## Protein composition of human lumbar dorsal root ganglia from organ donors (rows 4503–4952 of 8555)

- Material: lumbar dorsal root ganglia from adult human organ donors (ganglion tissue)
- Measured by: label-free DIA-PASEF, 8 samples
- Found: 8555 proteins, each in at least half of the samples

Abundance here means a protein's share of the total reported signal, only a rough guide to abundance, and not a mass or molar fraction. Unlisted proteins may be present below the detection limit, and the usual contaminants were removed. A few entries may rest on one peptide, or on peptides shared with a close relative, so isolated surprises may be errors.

- COG8 Conserved oligomeric Golgi complex subunit 8	20 ppm
- MRPL48 Large ribosomal subunit protein mL48	20 ppm
- JUP Junction plakoglobin	20 ppm
- PQBP1 Polyglutamine-binding protein 1	20 ppm
- TMEM104 Transmembrane protein 104	20 ppm
- MRPS2 Small ribosomal subunit protein uS2m	20 ppm
- MRPL12 Large ribosomal subunit protein bL12m	20 ppm
- GPR89A Golgi pH regulator A	20 ppm
- ITCH E3 ubiquitin-protein ligase Itchy homolog	20 ppm
- SUPT4H1 Transcription elongation factor SPT4	20 ppm
- SCO2 Protein SCO2 homolog, mitochondrial	19 ppm
- ANKH Mineralization regulator ANKH	19 ppm
- OPHN1 Oligophrenin-1	19 ppm
- RBCK1 RanBP-type and C3HC4-type zinc finger-containing protein 1	19 ppm
- PARP12 Protein mono-ADP-ribosyltransferase PARP12	19 ppm
- IFT122 Intraflagellar transport protein 122 homolog	19 ppm
- MAP2K3 Dual specificity mitogen-activated protein kinase kinase 3	19 ppm
- MRPS18A Large ribosomal subunit protein mL66	19 ppm
- HGSNAT Heparan-alpha-glucosaminide N-acetyltransferase	19 ppm
- TCAF1 TRPM8 channel-associated factor 1	19 ppm
- NUBP1 Cytosolic Fe-S cluster assembly factor NUBP1	19 ppm
- TADA2B Transcriptional adapter 2-beta	19 ppm
- HMGB3 High mobility group protein B3	19 ppm
- TNFSF12 Tumor necrosis factor ligand superfamily member 12	19 ppm
- UBAC1 Ubiquitin-associated domain-containing protein 1	19 ppm
- MEPCE 7SK snRNA methylphosphate capping enzyme	19 ppm
- PITPNM2 Membrane-associated phosphatidylinositol transfer protein 2	19 ppm
- BAIAP2 BAR/IMD domain-containing adapter protein 2	19 ppm
- TRIM47 E3 ubiquitin-protein ligase TRIM47	19 ppm
- PTDSS1 Phosphatidylserine synthase 1	19 ppm
- XPNPEP3 Xaa-Pro aminopeptidase 3	19 ppm
- ARID1B AT-rich interactive domain-containing protein 1B	19 ppm
- NAA25 N-alpha-acetyltransferase 25, NatB auxiliary subunit	19 ppm
- C8orf82 UPF0598 protein C8orf82	19 ppm
- PPP1R9A Neurabin-1	19 ppm
- CPSF1 Cleavage and polyadenylation specificity factor subunit 1	19 ppm
- HDAC6 Protein deacetylase HDAC6	19 ppm
- ECHDC3 Enoyl-CoA hydratase domain-containing protein 3, mitochondrial	19 ppm
- ASH2L Set1/Ash2 histone methyltransferase complex subunit ASH2	19 ppm
- CTBS Di-N-acetylchitobiase	19 ppm
- FRYL Protein furry homolog-like	19 ppm
- NAB1 NGFI-A-binding protein 1	19 ppm
- TRIM56 E3 ubiquitin-protein ligase TRIM56	19 ppm
- ZNF638 Zinc finger protein 638	19 ppm
- SNED1 Sushi, nidogen and EGF-like domain-containing protein 1	19 ppm
- GLCE D-glucuronyl C5-epimerase	19 ppm
- INTS13 Integrator complex subunit 13	19 ppm
- VPS37A Vacuolar protein sorting-associated protein 37A	19 ppm
- RAB3IL1 Guanine nucleotide exchange factor for Rab-3A	19 ppm
- PPIP5K2 Inositol hexakisphosphate and diphosphoinositol-pentakisphosphate kinase 2	19 ppm
- XRCC1 DNA repair protein XRCC1	19 ppm
- COMMD9 COMM domain-containing protein 9	19 ppm
- NIPA1 Magnesium transporter NIPA1	19 ppm
- PUS1 Pseudouridylate synthase 1 homolog	19 ppm
- THOC3 THO complex subunit 3	19 ppm
- TMEM128 Transmembrane protein 128	19 ppm
- NUP188 Nucleoporin NUP188	19 ppm
- SDF2 Stromal cell-derived factor 2	19 ppm
- PHKB Phosphorylase b kinase regulatory subunit beta	19 ppm
- CC2D2A Coiled-coil and C2 domain-containing protein 2A	19 ppm, seen in 7 of 8
- FMNL3 Formin-like protein 3	19 ppm
- CCDC91 Coiled-coil domain-containing protein 91	19 ppm
- TNRC18 Trinucleotide repeat-containing gene 18 protein	19 ppm, seen in 5 of 8
- PTPN9 Tyrosine-protein phosphatase non-receptor type 9	19 ppm
- MARVELD1 MARVEL domain-containing protein 1	19 ppm
- STX2 Syntaxin-2	19 ppm
- BAG1 BAG family molecular chaperone regulator 1	19 ppm
- FCHSD1 F-BAR and double SH3 domains protein 1	19 ppm
- TRIP11 Thyroid receptor-interacting protein 11	19 ppm
- LPXN Leupaxin	19 ppm
- ARL6IP4 ADP-ribosylation factor-like protein 6-interacting protein 4	19 ppm
- SLC41A3 Solute carrier family 41 member 3	19 ppm
- PKP2 Plakophilin-2	19 ppm
- LTN1 E3 ubiquitin-protein ligase listerin	19 ppm
- FSD1 Fibronectin type III and SPRY domain-containing protein 1	19 ppm
- GRIK3 Glutamate receptor ionotropic, kainate 3	19 ppm
- GOLGA2 Golgin subfamily A member 2	19 ppm
- MRPL53 Large ribosomal subunit protein mL53	19 ppm
- RPIA Ribose-5-phosphate isomerase	19 ppm
- PIK3R4 Phosphoinositide 3-kinase regulatory subunit 4	19 ppm
- TRIM22 E3 ubiquitin-protein ligase TRIM22	19 ppm
- PTK7 Inactive tyrosine-protein kinase 7	19 ppm
- ZC3HAV1L Zinc finger CCCH-type antiviral protein 1-like	19 ppm
- STAMBP STAM-binding protein	19 ppm
- CARD9 Caspase recruitment domain-containing protein 9	19 ppm
- COG2 Conserved oligomeric Golgi complex subunit 2	19 ppm
- CSTF2 Cleavage stimulation factor subunit 2	19 ppm
- AGPAT2 1-acyl-sn-glycerol-3-phosphate acyltransferase beta	19 ppm
- HSPB11	19 ppm
- CAND2 Cullin-associated NEDD8-dissociated protein 2	19 ppm
- TMC6 Transmembrane channel-like protein 6	19 ppm
- CLSTN1 Calsyntenin-1	19 ppm
- HDDC2 5'-deoxynucleotidase HDDC2	19 ppm
- ARID1A AT-rich interactive domain-containing protein 1A	19 ppm
- STK11IP Serine/threonine-protein kinase 11-interacting protein	19 ppm
- PLEK Pleckstrin	19 ppm
- SORCS2 VPS10 domain-containing receptor SorCS2	19 ppm
- DCTPP1 dCTP pyrophosphatase 1	19 ppm
- RFK Riboflavin kinase	19 ppm
- OSBPL11 Oxysterol-binding protein-related protein 11	19 ppm
- FSTL1 Follistatin-related protein 1	19 ppm
- UST Uronyl 2-sulfotransferase	19 ppm
- ITPRIPL2 Inositol 1,4,5-trisphosphate receptor-interacting protein-like 2	19 ppm, seen in 5 of 8
- MRPL17 Large ribosomal subunit protein bL17m	19 ppm
- DYNC2H1 Cytoplasmic dynein 2 heavy chain 1	19 ppm
- PDE4B 3',5'-cyclic-AMP phosphodiesterase 4B	19 ppm
- AAGAB Alpha- and gamma-adaptin-binding protein p34	19 ppm
- ARFGAP3 ADP-ribosylation factor GTPase-activating protein 3	19 ppm
- CRYBG3 Very large A-kinase anchor protein	19 ppm
- DCAF8 DDB1- and CUL4-associated factor 8	19 ppm
- BRSK2 Serine/threonine-protein kinase BRSK2	19 ppm
- SRPK2 SRSF protein kinase 2	19 ppm
- MRPL4 Large ribosomal subunit protein uL4m	19 ppm
- ITGAL Integrin alpha-L	19 ppm
- PRKD1 Serine/threonine-protein kinase D1	19 ppm
- TRAPPC10 Trafficking protein particle complex subunit 10	19 ppm
- CDH13 Cadherin-13	19 ppm
- STX17 Syntaxin-17	19 ppm
- ADA2 Adenosine deaminase 2	19 ppm
- DPY19L1 Protein C-mannosyl-transferase DPY19L1	19 ppm
- CTCF Transcriptional repressor CTCF	19 ppm
- SMYD5 Protein-lysine N-trimethyltransferase SMYD5	19 ppm
- ARHGAP25 Rho GTPase-activating protein 25	19 ppm
- RPS6KB1 Ribosomal protein S6 kinase beta-1	19 ppm
- KDM1B Lysine-specific histone demethylase 2	19 ppm
- EBP 3-beta-hydroxysteroid-Delta(8),Delta(7)-isomerase	19 ppm
- MOCS3 Adenylyltransferase and sulfurtransferase MOCS3	19 ppm
- TRAPPC12 Trafficking protein particle complex subunit 12	19 ppm
- TIMM29 Mitochondrial import inner membrane translocase subunit Tim29	19 ppm
- MAN1A1 Mannosyl-oligosaccharide 1,2-alpha-mannosidase IA	19 ppm
- PIP4P2 Type 2 phosphatidylinositol 4,5-bisphosphate 4-phosphatase	19 ppm
- RRP1 Ribosomal RNA processing protein 1 homolog A	19 ppm
- DIAPH2 Protein diaphanous homolog 2	19 ppm
- GLDN Gliomedin	19 ppm
- MRPL28 Large ribosomal subunit protein bL28m	19 ppm
- TDP2 Tyrosyl-DNA phosphodiesterase 2	19 ppm
- BTN3A1 Butyrophilin subfamily 3 member A1	19 ppm
- MYL6B Myosin light chain 6B	19 ppm
- ARMH3 Armadillo-like helical domain-containing protein 3	19 ppm
- AMACR Alpha-methylacyl-CoA racemase	19 ppm
- PRMT2 Protein arginine N-methyltransferase 2	19 ppm
- APOBEC3G DNA dC->dU-editing enzyme APOBEC-3G	19 ppm
- C11orf98 Uncharacterized protein C11orf98	19 ppm
- DDI2 Protein DDI1 homolog 2	19 ppm
- YIF1A Protein YIF1A	19 ppm
- MGAT2 Alpha-1,6-mannosyl-glycoprotein 2-beta-N-acetylglucosaminyltransferase	19 ppm
- MCM3 DNA replication licensing factor MCM3	19 ppm
- APOM Apolipoprotein M	19 ppm
- SOX10 Transcription factor SOX-10	19 ppm
- SYT11 Synaptotagmin-11	19 ppm
- COX7A1 Cytochrome c oxidase subunit 7A1, mitochondrial	19 ppm
- HLA-DQA1 HLA class II histocompatibility antigen, DQ alpha 1 chain	19 ppm
- FPR1 fMet-Leu-Phe receptor	19 ppm
- ANKRD29 Ankyrin repeat domain-containing protein 29	19 ppm
- NDUFA7 NADH dehydrogenase [ubiquinone] 1 alpha subcomplex subunit 7	19 ppm
- MICAL3 [F-actin]-monooxygenase MICAL3	19 ppm
- MINDY2 Ubiquitin carboxyl-terminal hydrolase MINDY-2	19 ppm
- IGSF11 Immunoglobulin superfamily member 11	18 ppm
- PLD2 Phospholipase D2	18 ppm
- FBXO3 F-box only protein 3	18 ppm
- HMBS Porphobilinogen deaminase	18 ppm
- ZNF263 Zinc finger protein 263	18 ppm, seen in 7 of 8
- GAN Gigaxonin	18 ppm
- UQCRH Cytochrome b-c1 complex subunit 6, mitochondrial	18 ppm
- WDR45 WD repeat domain phosphoinositide-interacting protein 4	18 ppm
- DENND4C DENN domain-containing protein 4C	18 ppm
- IDE Insulin-degrading enzyme	18 ppm
- MYCBP2 E3 ubiquitin-protein ligase MYCBP2	18 ppm
- CSTF1 Cleavage stimulation factor subunit 1	18 ppm
- AMFR E3 ubiquitin-protein ligase AMFR	18 ppm
- KIAA1143 Uncharacterized protein KIAA1143	18 ppm
- BICD1 Protein bicaudal D homolog 1	18 ppm
- PEX3 Peroxisomal biogenesis factor 3	18 ppm
- MTMR9 Myotubularin-related protein 9	18 ppm
- SMARCA4 SWI/SNF-related matrix-associated actin-dependent regulator of chromatin subfamily A member 4	18 ppm
- ATP13A2 Polyamine-transporting ATPase 13A2	18 ppm
- PLAT Tissue-type plasminogen activator	18 ppm
- POLDIP3 Polymerase delta-interacting protein 3	18 ppm
- NOP2 28S rRNA (cytosine(4447)-C(5))-methyltransferase	18 ppm
- SIGLEC1 Sialoadhesin	18 ppm
- RAB27A Ras-related protein Rab-27A	18 ppm
- HFE Hereditary hemochromatosis protein	18 ppm
- MERTK Tyrosine-protein kinase Mer	18 ppm
- DDX19B ATP-dependent RNA helicase DDX19B	18 ppm
- GSPT2 Eukaryotic peptide chain release factor GTP-binding subunit ERF3B	18 ppm
- MRPS34 Small ribosomal subunit protein mS34	18 ppm
- SRR Serine racemase	18 ppm
- GNA12 Guanine nucleotide-binding protein subunit alpha-12	18 ppm
- HEATR1 HEAT repeat-containing protein 1	18 ppm
- POLR3D DNA-directed RNA polymerase III subunit RPC4	18 ppm
- TAMM41 Phosphatidate cytidylyltransferase, mitochondrial	18 ppm
- DDX50 ATP-dependent RNA helicase DDX50	18 ppm
- ART3 Ecto-ADP-ribosyltransferase 3	18 ppm
- TSC1 Hamartin	18 ppm
- EXOC6 Exocyst complex component 6	18 ppm
- ADAP1 Arf-GAP with dual PH domain-containing protein 1	18 ppm
- NTHL1 Endonuclease III-like protein 1	18 ppm
- BCL2L1 Bcl-2-like protein 1	18 ppm
- ARMC8 Armadillo repeat-containing protein 8	18 ppm
- PTRH2 Peptidyl-tRNA hydrolase 2, mitochondrial	18 ppm
- CTNNBL1 Beta-catenin-like protein 1	18 ppm
- GTF2F1 General transcription factor IIF subunit 1	18 ppm
- CDC34 Ubiquitin-conjugating enzyme E2 R1	18 ppm, seen in 7 of 8
- NFKB2 Nuclear factor NF-kappa-B p100 subunit	18 ppm
- DYRK1A Dual specificity tyrosine-phosphorylation-regulated kinase 1A	18 ppm
- THOC6 THO complex subunit 6	18 ppm
- RSF1 Remodeling and spacing factor 1	18 ppm
- TBK1 Serine/threonine-protein kinase TBK1	18 ppm
- CERS6 Ceramide synthase 6	18 ppm
- RBFOX1 RNA binding protein fox-1 homolog 1	18 ppm
- CRTAC1 Cartilage acidic protein 1	18 ppm
- D2HGDH D-2-hydroxyglutarate dehydrogenase, mitochondrial	18 ppm
- ABCC5 ATP-binding cassette sub-family C member 5	18 ppm
- NDUFAF7 Protein arginine methyltransferase NDUFAF7, mitochondrial	18 ppm
- SAMD9 Sterile alpha motif domain-containing protein 9	18 ppm
- TOR1A Torsin-1A	18 ppm
- XRN1 5'-3' exoribonuclease 1	18 ppm
- CMIP C-Maf-inducing protein	18 ppm
- RNMT mRNA cap guanine-N(7) methyltransferase	18 ppm
- DNAJA4 DnaJ homolog subfamily A member 4	18 ppm
- MPDZ Multiple PDZ domain protein	18 ppm
- UBR1 E3 ubiquitin-protein ligase UBR1	18 ppm
- TREX1 Three-prime repair exonuclease 1	18 ppm, seen in 7 of 8
- TACSTD2 Tumor-associated calcium signal transducer 2	18 ppm
- RBSN Rabenosyn-5	18 ppm
- RNASEL 2-5A-dependent ribonuclease	18 ppm
- CLN8 Protein CLN8	18 ppm
- IDUA Alpha-L-iduronidase	18 ppm
- PLXNB1 Plexin-B1	18 ppm
- FXN Frataxin, mitochondrial	18 ppm
- DENND2B DENN domain-containing protein 2B	18 ppm
- NUDT12 NAD-capped RNA hydrolase NUDT12	18 ppm
- FLAD1 FAD synthase	18 ppm
- EBF4 Transcription factor COE4	18 ppm
- PPP2R1B Serine/threonine-protein phosphatase 2A 65 kDa regulatory subunit A beta isoform	18 ppm
- PLEKHF2 Pleckstrin homology domain-containing family F member 2	18 ppm
- CAPN7 Calpain-7	18 ppm
- MRPS5 Small ribosomal subunit protein uS5m	18 ppm
- PISD Phosphatidylserine decarboxylase proenzyme, mitochondrial	18 ppm
- SEC22A Vesicle-trafficking protein SEC22a	18 ppm
- IKBKG NF-kappa-B essential modulator	18 ppm
- PLCB4 1-phosphatidylinositol 4,5-bisphosphate phosphodiesterase beta-4	18 ppm
- NUP210 Nuclear pore membrane glycoprotein 210	18 ppm
- ARIH2 E3 ubiquitin-protein ligase ARIH2	18 ppm
- ZNF609 Zinc finger protein 609	18 ppm
- MRRF Ribosome-recycling factor, mitochondrial	18 ppm
- ZFYVE19 Abscission/NoCut checkpoint regulator	18 ppm
- NKIRAS2 NF-kappa-B inhibitor-interacting Ras-like protein 2	18 ppm
- TCP11L1 T-complex protein 11-like protein 1	18 ppm
- NCF1C Putative neutrophil cytosol factor 1C	18 ppm
- FRMD3 FERM domain-containing protein 3	18 ppm
- GPR155 Lysosomal cholesterol signaling protein	18 ppm
- ATRAID All-trans retinoic acid-induced differentiation factor	18 ppm
- FAM50A Protein FAM50A	18 ppm
- LSM7 U6 snRNA-associated Sm-like protein LSm7	18 ppm
- C7orf50	18 ppm
- NUP62 Nuclear pore glycoprotein p62	18 ppm
- CRLF3 Cytokine receptor-like factor 3	18 ppm
- GNPAT Dihydroxyacetone phosphate acyltransferase	18 ppm
- AKTIP AKT-interacting protein	18 ppm
- OPA3 Optic atrophy 3 protein	18 ppm
- GSTM4 Glutathione S-transferase Mu 4	18 ppm
- YME1L1 ATP-dependent zinc metalloprotease YME1L1	18 ppm
- TMEM63B Mechanosensitive cation channel TMEM63B	18 ppm
- PMM1 Phosphomannomutase 1	18 ppm
- SQLE Squalene monooxygenase	18 ppm
- NMNAT1 Nicotinamide/nicotinic acid mononucleotide adenylyltransferase 1	18 ppm
- UBXN7 UBX domain-containing protein 7	18 ppm
- GPCPD1 Glycerophosphocholine phosphodiesterase GPCPD1	18 ppm
- DOHH Deoxyhypusine hydroxylase	18 ppm
- MYLK2 Myosin light chain kinase 2, skeletal/cardiac muscle	18 ppm
- NUP50 Nuclear pore complex protein Nup50	18 ppm
- ELAPOR2 Endosome/lysosome-associated apoptosis and autophagy regulator family member 2	18 ppm
- GDAP1L1 Ganglioside-induced differentiation-associated protein 1-like 1	18 ppm
- IL1RAP Interleukin-1 receptor accessory protein	18 ppm
- TBC1D2B TBC1 domain family member 2B	18 ppm
- WDR26 WD repeat-containing protein 26	18 ppm
- STK25 Serine/threonine-protein kinase 25	18 ppm
- TRADD Tumor necrosis factor receptor type 1-associated DEATH domain protein	18 ppm
- ZC3H18 Zinc finger CCCH domain-containing protein 18	18 ppm
- TMEM233 Transmembrane protein 233	18 ppm
- TMEM179B Transmembrane protein 179B	18 ppm
- DIP2C Disco-interacting protein 2 homolog C	18 ppm
- PCM1 Pericentriolar material 1 protein	18 ppm
- VTI1A Vesicle transport through interaction with t-SNAREs homolog 1A	18 ppm
- SMARCD2 SWI/SNF-related matrix-associated actin-dependent regulator of chromatin subfamily D member 2	18 ppm
- OAF Out at first protein homolog	18 ppm
- METTL5 rRNA N(6)-adenosine-methyltransferase METTL5	18 ppm
- GAS2 Growth arrest-specific protein 2	18 ppm
- SZRD1 SUZ RNA-binding domain-containing	18 ppm
- CD209 CD209 antigen	18 ppm
- CHUK Inhibitor of nuclear factor kappa-B kinase subunit alpha	18 ppm
- AGAP1 Arf-GAP with GTPase, ANK repeat and PH domain-containing protein 1	18 ppm
- KCTD4 BTB/POZ domain-containing protein KCTD4	18 ppm
- CLPX ATP-dependent clpX-like chaperone, mitochondrial	18 ppm
- DPF2 Zinc finger protein ubi-d4	17 ppm
- ANK1 Ankyrin-1	17 ppm
- LGI3 Leucine-rich repeat LGI family member 3	17 ppm
- TPMT Thiopurine S-methyltransferase	17 ppm
- SCUBE1 Signal peptide, CUB and EGF-like domain-containing protein 1	17 ppm
- HIKESHI Protein Hikeshi	17 ppm
- RRP1B Ribosomal RNA processing protein 1 homolog B	17 ppm
- SCGN Secretagogin	17 ppm
- POSTN Periostin	17 ppm
- MSH2 DNA mismatch repair protein Msh2	17 ppm
- AKT1 RAC-alpha serine/threonine-protein kinase	17 ppm
- IDS Iduronate 2-sulfatase	17 ppm
- AGFG2 Arf-GAP domain and FG repeat-containing protein 2	17 ppm
- TMEM126B Complex I assembly factor TMEM126B, mitochondrial	17 ppm
- STXBP2 Syntaxin-binding protein 2	17 ppm
- DCAF13 DDB1- and CUL4-associated factor 13	17 ppm
- CPD Carboxypeptidase D	17 ppm
- ADAMTS2 A disintegrin and metalloproteinase with thrombospondin motifs 2	17 ppm
- TEX10 Testis-expressed protein 10	17 ppm
- MRPS6 Small ribosomal subunit protein bS6m	17 ppm
- ADGRL3 Adhesion G protein-coupled receptor L3	17 ppm
- C1GALT1 Glycoprotein-N-acetylgalactosamine 3-beta-galactosyltransferase 1	17 ppm
- MRPL14 Large ribosomal subunit protein uL14m	17 ppm
- RIPK1 Receptor-interacting serine/threonine-protein kinase 1	17 ppm
- TUSC3 Dolichyl-diphosphooligosaccharide--protein glycosyltransferase subunit TUSC3	17 ppm
- FOXK2 Forkhead box protein K2	17 ppm
- BCL7C B-cell CLL/lymphoma 7 protein family member C	17 ppm
- PDE5A cGMP-specific 3',5'-cyclic phosphodiesterase	17 ppm
- PRKCI Protein kinase C iota type	17 ppm
- CNOT4 CCR4-NOT transcription complex subunit 4	17 ppm
- TGFBR1 TGF-beta receptor type-1	17 ppm
- KRR1 KRR1 small subunit processome component homolog	17 ppm
- COLGALT2 Procollagen galactosyltransferase 2	17 ppm
- TRIP12 E3 ubiquitin-protein ligase TRIP12	17 ppm
- SACS Sacsin	17 ppm
- NISCH Nischarin	17 ppm
- MADD MAP kinase-activating death domain protein	17 ppm
- SLC9A6 Sodium/hydrogen exchanger 6	17 ppm
- PAF1 RNA polymerase II-associated factor 1 homolog	17 ppm
- CTHRC1 Collagen triple helix repeat-containing protein 1	17 ppm
- MASP2 Mannan-binding lectin serine protease 2	17 ppm
- KDM5C Lysine-specific demethylase 5C	17 ppm
- ARHGAP26 Rho GTPase-activating protein 26	17 ppm
- FBXO7 F-box only protein 7	17 ppm
- RASA2 Ras GTPase-activating protein 2	17 ppm
- EHBP1L1 EH domain-binding protein 1-like protein 1	17 ppm
- TMPPE Transmembrane protein with metallophosphoesterase domain	17 ppm
- DNASE1L1 Deoxyribonuclease-1-like 1	17 ppm
- HBG1 Hemoglobin subunit gamma-1	17 ppm
- LRRTM1 Leucine-rich repeat transmembrane neuronal protein 1	17 ppm
- MT-CYB Cytochrome b	17 ppm
- SH3BP5 SH3 domain-binding protein 5	17 ppm
- FGD4 FYVE, RhoGEF and PH domain-containing protein 4	17 ppm
- UGT8 2-hydroxyacylsphingosine 1-beta-galactosyltransferase	17 ppm
- LTBP1 Latent-transforming growth factor beta-binding protein 1	17 ppm
- NRF1 Nuclear respiratory factor 1	17 ppm
- MCM6 DNA replication licensing factor MCM6	17 ppm
- NDE1 Nuclear distribution protein nudE homolog 1	17 ppm
- CCDC50 Coiled-coil domain-containing protein 50	17 ppm
- INPP1 Inositol polyphosphate 1-phosphatase	17 ppm
- MRPL45 Large ribosomal subunit protein mL45	17 ppm
- WDR54 WD repeat-containing protein 54	17 ppm
- GDPD1 Lysophospholipase D GDPD1	17 ppm
- UNC119B Protein unc-119 homolog B	17 ppm
- LRBA Lipopolysaccharide-responsive and beige-like anchor protein	17 ppm
- JAK2 Tyrosine-protein kinase JAK2	17 ppm
- TTC39B Tetratricopeptide repeat protein 39B	17 ppm
- IGLV4-60 Immunoglobulin lambda variable 4-60	17 ppm, seen in 5 of 8
- DNAJB12 DnaJ homolog subfamily B member 12	17 ppm
- ZFPL1 Zinc finger protein-like 1	17 ppm
- PITPNM1 Membrane-associated phosphatidylinositol transfer protein 1	17 ppm
- FAM120C Constitutive coactivator of PPAR-gamma-like protein 2	17 ppm
- EXOSC10 Exosome complex component 10	17 ppm
- CIAO2A Cytosolic iron-sulfur assembly component 2A	17 ppm
- IRF2BP2 Interferon regulatory factor 2-binding protein 2	17 ppm
- MTHFR Methylenetetrahydrofolate reductase (NADPH)	17 ppm
- VEZT Vezatin	17 ppm
- SLCO2B1 Solute carrier organic anion transporter family member 2B1	17 ppm
- PLEKHA5 Pleckstrin homology domain-containing family A member 5	17 ppm
- COQ6 Ubiquinone biosynthesis monooxygenase COQ6, mitochondrial	17 ppm
- FOXRED1 FAD-dependent oxidoreductase domain-containing protein 1	17 ppm
- EBF1 Transcription factor COE1	17 ppm
- LZTR1 Leucine-zipper-like transcriptional regulator 1	17 ppm
- ANKRD44 Serine/threonine-protein phosphatase 6 regulatory ankyrin repeat subunit B	17 ppm
- FKBP11 Peptidyl-prolyl cis-trans isomerase FKBP11	17 ppm
- GIMAP5 GTPase IMAP family member 5	17 ppm
- DHRS11 Dehydrogenase/reductase SDR family member 11	17 ppm
- PKN1 Serine/threonine-protein kinase N1	17 ppm
- STK4 Serine/threonine-protein kinase 4	17 ppm
- DAAM2 Disheveled-associated activator of morphogenesis 2	17 ppm
- DMXL2 DmX-like protein 2	17 ppm
- LZTS1 Leucine zipper putative tumor suppressor 1	17 ppm
- C19orf12 Protein C19orf12	17 ppm
- USP12 Ubiquitin carboxyl-terminal hydrolase 12	17 ppm
- BAD Bcl2-associated agonist of cell death	17 ppm
- RING1 E3 ubiquitin-protein ligase RING1	17 ppm
- CREBBP CREB-binding protein	17 ppm
- PDZD8 PDZ domain-containing protein 8	17 ppm
- ATG5 Autophagy protein 5	17 ppm
- SLC29A1 Equilibrative nucleoside transporter 1	17 ppm
- HAX1 HCLS1-associated protein X-1	17 ppm
- MBOAT2 Membrane-bound glycerophospholipid O-acyltransferase 2	17 ppm
- LETMD1 LETM1 domain-containing protein 1	17 ppm
- PYCR3 Pyrroline-5-carboxylate reductase 3	17 ppm
- RALBP1 RalA-binding protein 1	17 ppm
- SNUPN Snurportin-1	17 ppm
- STX16 Syntaxin-16	17 ppm
- FAAH Fatty-acid amide hydrolase 1	17 ppm
- POLR2H DNA-directed RNA polymerases I, II, and III subunit RPABC3	17 ppm
- VCAM1 Vascular cell adhesion protein 1	17 ppm
- MIPEP Mitochondrial intermediate peptidase	17 ppm
- L2HGDH L-2-hydroxyglutarate dehydrogenase, mitochondrial	17 ppm
- AP3M2 AP-3 complex subunit mu-2	17 ppm
- DOCK4 Dedicator of cytokinesis protein 4	17 ppm
- TMPRSS5 Transmembrane protease serine 5	17 ppm
- DPH5 Diphthine methyl ester synthase	17 ppm
- PARP10 Protein mono-ADP-ribosyltransferase PARP10	17 ppm
- ALDOB Fructose-bisphosphate aldolase B	17 ppm, seen in 7 of 8
- PM20D2 Xaa-Arg dipeptidase	17 ppm
- CTSC Dipeptidyl peptidase 1	17 ppm
- TGFB1 Transforming growth factor beta-1 proprotein	17 ppm
- CNNM3 Metal transporter CNNM3	17 ppm
- TSPAN3 Tetraspanin-3	17 ppm, seen in 4 of 8
- SCLY Selenocysteine lyase	17 ppm
- TMED3 Transmembrane emp24 domain-containing protein 3	17 ppm
- ATG16L1 Autophagy-related protein 16-1	17 ppm
- NUBPL Iron-sulfur cluster transfer protein NUBPL	17 ppm
- LAS1L Ribosomal biogenesis protein LAS1L	17 ppm
- NIFK MKI67 FHA domain-interacting nucleolar phosphoprotein	17 ppm
- PLA2G4A Cytosolic phospholipase A2	17 ppm
- ZCCHC8 Zinc finger CCHC domain-containing protein 8	17 ppm
- ZC3H14 Zinc finger CCCH domain-containing protein 14	17 ppm
- CRYZL1 Quinone oxidoreductase-like protein 1	17 ppm
- ZC3H4 Zinc finger CCCH domain-containing protein 4	17 ppm
- INPP5K Inositol polyphosphate 5-phosphatase K	17 ppm
- MAPKAPK2 MAP kinase-activated protein kinase 2	17 ppm
- NGDN Neuroguidin	17 ppm
- MRPS33 Small ribosomal subunit protein mS33	17 ppm
- QRICH1 Transcriptional regulator QRICH1	17 ppm
- SEZ6L2 Seizure 6-like protein 2	17 ppm
- SYNC Syncoilin	17 ppm
- CGNL1 Cingulin-like protein 1	17 ppm
- RANBP6 Ran-binding protein 6	17 ppm
- ACHE Acetylcholinesterase	17 ppm
- PTGIS Prostacyclin synthase	17 ppm
- BRD4 Bromodomain-containing protein 4	17 ppm
- ITGAX Integrin alpha-X	17 ppm
- SRP19 Signal recognition particle 19 kDa protein	17 ppm
- PPP1R11 E3 ubiquitin-protein ligase PPP1R11	17 ppm
- AKAP9 A-kinase anchor protein 9	17 ppm
- RPS6KA5 Ribosomal protein S6 kinase alpha-5	17 ppm
- CD99L2 CD99 antigen-like protein 2	17 ppm
- DPAGT1 UDP-N-acetylglucosamine--dolichyl-phosphate N-acetylglucosaminephosphotransferase	17 ppm
- GGCX Vitamin K-dependent gamma-carboxylase	17 ppm
- LDB1 LIM domain-binding protein 1	17 ppm